== zgc:158423 (Uncharacterized protein LOC790938), Danio rerio ==

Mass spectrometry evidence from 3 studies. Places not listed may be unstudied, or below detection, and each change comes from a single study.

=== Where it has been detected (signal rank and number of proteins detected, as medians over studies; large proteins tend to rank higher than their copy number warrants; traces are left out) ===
larva  rank 2000 of 6000 (1 study)
larval trunk  rank 3400 of 5700 (1 study)
embryo  rank 4700 of 7700 (1 study)